PF3D7_0909000 START domain-containing protein in Plasmodium falciparum

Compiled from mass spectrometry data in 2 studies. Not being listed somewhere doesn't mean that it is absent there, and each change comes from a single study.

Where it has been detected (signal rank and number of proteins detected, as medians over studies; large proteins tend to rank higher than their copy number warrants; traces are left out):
* stage V gametocytes	no. 900 of 2300 (1 study)
* cultured cells	no. 2500 of 4200 (1 study)

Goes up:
* Plasmodium falciparum IGP2 gametocytes in cultured human red blood cells | DPL deletion vs wild type, day 6 | 1.6-fold (n=4)